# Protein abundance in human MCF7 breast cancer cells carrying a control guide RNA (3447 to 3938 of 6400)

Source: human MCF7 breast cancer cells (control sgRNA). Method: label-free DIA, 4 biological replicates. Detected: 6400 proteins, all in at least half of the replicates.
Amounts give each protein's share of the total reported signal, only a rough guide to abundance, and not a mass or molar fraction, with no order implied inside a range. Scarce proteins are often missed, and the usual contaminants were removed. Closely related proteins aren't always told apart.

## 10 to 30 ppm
gene name	accession
AAMDC	Q9H7C9
AAR2	Q9Y312
ABCA3	Q99758
ABCC11	Q96J66
ABCC5	O15440
ABI2	Q9NYB9
ACAP2	Q15057
ACP2	P11117
ACSS2	Q9NR19
ACTR1B	P42025
ACYP1	P07311
ADAM17	P78536
ADCK1	Q86TW2
ADD1	P35611
AGR3	Q8TD06
AHCTF1	Q8WYP5
AK6	Q9Y3D8
AKAP8L	Q9ULX6
ALG10/ALG10B	Q5BKT4
ALG2	Q9H553
ANAPC2	Q9UJX6
ANAPC5	Q9UJX4
ANAPC7	Q9UJX3
ANKRD28	O15084
ANKRD50	Q9ULJ7
ANKZF1	Q9H8Y5
ANXA9	O76027
APH1A	Q96BI3
APIP	Q96GX9
APLP2	Q06481
APPL1	Q9UKG1
ARAF	P10398
ARFGEF1	Q9Y6D6
ARFGEF2	Q9Y6D5
ARHGAP32	A7KAX9
ARHGAP5	Q13017
ARID1A	O14497
ARMC6	Q6NXE6
ASCC1	Q8N9N2
ASPH	Q12797
ATAD3B	Q5T9A4
ATG12	O94817
ATG2B	Q96BY7
ATG9A	Q7Z3C6
ATP13A2	Q9NQ11
B3GAT3	O94766
B4GALT1	P15291
BAD	Q92934
BAIAP2L1	Q9UHR4
BCAP29	Q9UHQ4
BCAR1	P56945
BCKDHA	P12694
BLOC1S3	Q6QNY0
BLOC1S5	Q8TDH9
BMI1	P35226
BOLA3	Q53S33
BORCS6	Q96GS4
BPHL	Q86WA6
BUD13	Q9BRD0
BUD23	O43709
C19orf53	Q9UNZ5
C5orf22	Q49AR2
CARMIL1	Q5VZK9
CASP6	P55212
CASP7	P55210
CC2D2B	Q6DHV5
CCDC117	Q8IWD4
CCDC51	Q96ER9
CCDC59	Q9P031
CCDC97	Q96F63
CCNB2	O95067
CCNH	P51946
CDC16	Q13042
CDC27	P30260
CDKN1B	P46527
CELSR2	Q9HCU4
CENPC	Q03188
CEP170B	Q9Y4F5
CEP41	Q9BYV8
CEPT1	Q9Y6K0
CFB	P00751
CHAMP1	Q96JM3
CHD1	O14646
CHD3	Q12873
CHM	P24386
CHMP4C	Q96CF2
CHMP7	Q8WUX9
CHURC1	Q8WUH1
CIAO2A	Q9H5X1
CIP2A	Q8TCG1
CKS2	P33552
CLASP1	Q7Z460
CLIP1	P30622
CNOT2	Q9NZN8
COL4A4	P53420
COMMD4	Q9H0A8
COMMD7	Q86VX2
COQ8A	Q8NI60
COX14	Q96I36
CPD	O75976
CPPED1	Q9BRF8
CROCC	Q5TZA2
CROT	Q9UKG9
CTDP1	Q9Y5B0
CYHR1	Q6ZMK1
CYP20A1	Q6UW02
DAXX	Q9UER7
DCAF5	Q96JK2
DCAKD	Q8WVC6
DCK	P27707
DDAH1	O94760
DDR1	Q08345
DENND10	Q8TCE6
DHRS1	Q96LJ7
DHX37	Q8IY37
DHX8	Q14562
DLG3	Q92796
DNAJB2	P25686
DNAJC17	Q9NVM6
DNASE2	O00115
DNMT3A	Q9Y6K1
DNMT3B/DNMT3A	Q9UBC3
DOCK6	Q96HP0
DPH2	Q9BQC3
DSCC1	Q9BVC3
DYNLT1	P63172
DYNLT3	P51808
EAPP	Q56P03
EBAG9	O00559
EHMT2	Q96KQ7
EIF1AD	Q8N9N8
EIF2D	P41214
EIF4E2	O60573
ELMOD2	Q8IZ81
ELOVL1	Q9BW60
ENDOD1	O94919
ENOSF1	Q7L5Y1
ENPP1	P22413
EPHB4	P54760
EPN1	Q9Y6I3
EPN2/EPN3	O95208
ERBB2	P04626
ERCC5	P28715
ERGIC2	Q96RQ1
ESF1	Q9H501
ETFDH	Q16134
FAAH	O00519
FAM114A2	Q9NRY5
FAM135A	Q9P2D6
FAM20B	O75063
FAM8A1	Q9UBU6
FAM98C	Q17RN3
FARS2	O95363
FBXL6	Q8N531
FIBP	O43427
FTO	Q9C0B1
FUCA1	P04066
GADD45GIP1	Q8TAE8
GALNS	P34059
GALNT2	Q10471
GCC1	Q96CN9
GDE1	Q9NZC3
GEMIN2	O14893
GET1	O00258
GGA1	Q9UJY5
GGA2	Q9UJY4
GGCX	P38435
GLE1	Q53GS7
GLUD2	P49448
GMEB2	Q9UKD1
GOLGA1	Q92805
GOSR2	O14653
GPAT4	Q86UL3
GPX4	P36969
GSKIP	Q9P0R6
GTF2H2	Q13888
H2BC17	P23527
HECTD3	Q5T447
HGFAC	Q04756
HMCES	Q96FZ2
HMG20A	Q9NP66
HPF1	Q9NWY4
HSP90AA4P	Q58FG1
HSPA2	P54652
IBA57	Q5T440
IFT27	Q9BW83
IKBIP	Q70UQ0
ILKAP	Q9H0C8
INTS1	Q8N201
INTS10	Q9NVR2
INTS12	Q96CB8
INTS14	Q96SY0
INTS4	Q96HW7
INTS7	Q9NVH2
IRF2BP1	Q8IU81
ISCA1	Q9BUE6
ITGA5	P08648
ITGB6	P18564
KCT2	Q8NC54
KDM3B	Q7LBC6
KDM5C	P41229
KIAA1143	Q96AT1
KIF1B	O60333
KIF2C	Q99661
LACTB2	Q53H82
LARS2	Q15031
LATS1	O95835
LDLR	P01130
LEMD3	Q9Y2U8
LIG3	P49916
LMCD1	Q9NZU5
LRCH1	Q9Y2L9
LRRC20	Q8TCA0
LRRC40	Q9H9A6
LRRFIP2	Q9Y608
LSM2	Q9Y333
LTN1	O94822
LYN	P07948
LYPLAL1	Q5VWZ2
LYRM7	Q5U5X0
MAD1L1	Q9Y6D9
MAGED1	Q9Y5V3
MAN1A2	O60476
MAN1B1	Q9UKM7
MANBA	O00462
MAOA	P21397
MAP2K4	P45985
MAPK8/MAPK9	P45983
MARS2	Q96GW9
MB	P02144
MCAT	Q8IVS2
MCM3AP	O60318
MCU	Q8NE86
MEAF6	Q9HAF1
MED12	Q93074
MED15	Q96RN5
MED24	O75448
MEN1	O00255
METAP2	P50579
METTL13	Q8N6R0
METTL3	Q86U44
MFN1	Q8IWA4
MFN2	O95140
MGAT2	Q10469
MIA3	Q5JRA6
MLH1	P40692
MRFAP1	Q9Y605
MRPS18C	Q9Y3D5
MSRA	Q9UJ68
MT-CYB	P00156
MT-ND5	P03915
MTFP1	Q9UDX5
MTMR1	Q13613
MTX3	Q5HYI7
MUC5B	Q9HC84
N4BP1	O75113
NAA20	P61599
NACA4P	Q9BZK3
NADK2	Q4G0N4
NAGA	P17050
NBAS	A2RRP1
NCEH1	Q6PIU2
NCOA3	Q9Y6Q9
NDUFA7	O95182
NECAP1	Q8NC96
NFKB2	Q00653
NFS1	Q9Y697
NIPBL	Q6KC79
NIT1	Q86X76
NOC3L	Q8WTT2
NOL10	Q9BSC4
NRF1	Q16656
NSD1	Q96L73
NSMCE2	Q96MF7
NSMCE3	Q96MG7
NT5DC3	Q86UY8
NUDT9	Q9BW91
NUP43	Q8NFH3
ODR4	Q5SWX8
ORC2	Q13416
ORMDL3	Q8N138
OSBPL9	Q96SU4
OTUD7B	Q6GQQ9
OXSM	Q9NWU1
PACS2	Q86VP3
PAFAH1B2	P68402
PAK1IP1	Q9NWT1
PAXBP1	Q9Y5B6
PBRM1	Q86U86
PCCB	P05166
PCDHGA6	Q9Y5G7
PCLAF	Q15004
PCYOX1L	Q8NBM8
PDE4DIP	Q5VU43
PEDS1	A5PLL7
PEX16	Q9Y5Y5
PFKFB3	Q16875
PHC3	Q8NDX5
PHF23	Q9BUL5
PI4K2A	Q9BTU6
PI4KA	P42356
PI4KB	Q9UBF8
PIGK	Q92643
PLCD3	Q8N3E9
PLOD1	Q02809
PLXNB2	O15031
PML	P29590
PNKP	Q96T60
POF1B	Q8WVV4
POGLUT1	Q8NBL1
POLD2	P49005
POLD3	Q15054
POLR2J/POLR2J2/POLR2J3	P52435
POLR3C	Q9BUI4
POLR3F	Q9H1D9
POMT1	Q9Y6A1
POP4	O95707
POP5	Q969H6
PPFIA1	Q13136
PPIG	Q13427
PPIL4	Q8WUA2
PPM1D	O15297
PPM1H	Q9ULR3
PPP1R18	Q6NYC8
PPP1R3D	O95685
PPP1R8	Q12972
PPP2R2D	Q66LE6
PPP4R1	Q8TF05
PRPF18	Q99633
PRPF39	Q86UA1
PSAT1	Q9Y617
PTGR1	Q14914
PTP4A2	Q12974
PTPRJ	Q12913
PTRHD1	Q6GMV3
PXN	P49023
QPRT	Q15274
RAB23	Q9ULC3
RAB24	Q969Q5
RAB2B	Q8WUD1
RABGEF1	Q9UJ41
RACGAP1	Q9H0H5
RAF1	P04049
RAP2B	P61225
RBM19	Q9Y4C8
RBM26/RBM27	Q5T8P6
RBM33	Q96EV2
RBM47	A0AV96
RBMX2	Q9Y388
RDH13	Q8NBN7
REXO2	Q9Y3B8
RFC1	P35251
RIC8A	Q9NPQ8
RIPK2	O43353
RNF113A	O15541
RNF2	Q99496
RNF5	Q99942
RNGTT	O60942
RPF1	Q9H9Y2
RPRD2	Q5VT52
RPS6KB2	Q9UBS0
RPTOR	Q8N122
RRAS2	P62070
RRP36	Q96EU6
RRP8	O43159
RSL24D1	Q9UHA3
SACM1L	Q9NTJ5
SAMHD1	Q9Y3Z3
SAP130	Q9H0E3
SBNO1	A3KN83
SCAMP4	Q969E2
SCIN	Q9Y6U3
SDF2	Q99470
SFXN3	Q9BWM7
SFXN4	Q6P4A7
SHC1	P29353
SIKE1	Q9BRV8
SLC25A20	O43772
SLC25A36	Q96CQ1
SLC33A1	O00400
SLC35C1	Q96A29
SLFN5	Q08AF3
SLX9	Q9NSI2
SMAD2	Q15796
SMARCD1	Q96GM5
SMG1	Q96Q15
SMG9	Q9H0W8
SNX18	Q96RF0
SNX4	O95219
SPATS2L	Q9NUQ6
SPECC1	Q5M775
SPECC1L	Q69YQ0
SPIN1	Q9Y657
SRBD1	Q8N5C6
SRC	P12931
SRPK1	Q96SB4
SRSF4	Q08170
STAG1	Q8WVM7
STAT2	P52630
STK11IP	Q8N1F8
STX10	O60499
STX18	Q9P2W9
STX3	Q13277
SYNGR3	O43761
SYTL1	Q8IYJ3
TAB1	Q15750
TAF5	Q15542
TAF7	Q15545
TAMM41	Q96BW9
TAP1	Q03518
TARBP2	Q15633
TBC1D24	Q9ULP9
TBC1D5	Q92609
TDG	Q13569
TECPR1	Q7Z6L1
THNSL1	Q8IYQ7
THOC7	Q6I9Y2
TIMM21	Q9BVV7
TIMM9	Q9Y5J7
TMEM123	Q8N131
TMEM126B	Q8IUX1
TMEM179B	Q7Z7N9
TMEM223	A0PJW6
TMEM35B	Q8NCS4
TMEM65	Q6PI78
TOMM22	Q9NS69
TOX4	O94842
TPMT	P51580
TRAPPC6B	Q86SZ2
TRAPPC9	Q96Q05
TRIM26	Q12899
TRIM27	P14373
TRIP4	Q15650
TRMT1L	Q7Z2T5
TRMT5	Q32P41
TRMT6	Q9UJA5
TSEN54	Q7Z6J9
TSR2	Q969E8
TUBGCP2	Q9BSJ2
TXNDC15	Q96J42
TYMS	P04818
UBAC2	Q8NBM4
UBE2J1	Q9Y385
UBE3C	Q15386
UBL3	O95164
UBLCP1	Q8WVY7
UBQLN1	Q9UMX0
UCK2	Q9BZX2
UEVLD	Q8IX04
UNC119B	A6NIH7
UPF2	Q9HAU5
UPF3B	Q9BZI7
URB1	O60287
USP24	Q9UPU5
USP48	Q86UV5
UTP4	Q969X6
VAC14	Q08AM6
VGF	O15240
VIPAS39	Q9H9C1
VPS11	Q9H270
VPS18	Q9P253
VPS26B	Q4G0F5
VPS36	Q86VN1
VTI1A	Q96AJ9
WAPL	Q7Z5K2
WDR4	P57081
WDR46	O15213
WDR81	Q562E7
WNK1	Q9H4A3
WTAP	Q15007
WWOX	Q9NZC7
XPO4	Q9C0E2
XRCC4	Q13426
YAP1	P46937
YES1	P07947
YIPF3	Q9GZM5
YPEL5	P62699
YTHDF3	Q7Z739
ZC2HC1A	Q96GY0
ZFYVE21	Q9BQ24
ZGPAT	Q8N5A5
ZMIZ1	Q9ULJ6
ZMYM2	Q9UBW7
ZNF24	P17028
ZNF316	A6NFI3
ZNF326	Q5BKZ1
ZNF385A	Q96PM9
ZNF428	Q96B54
ZNF579	Q8NAF0
ZNF592	Q92610
ZNF593	O00488
ZNF706	Q9Y5V0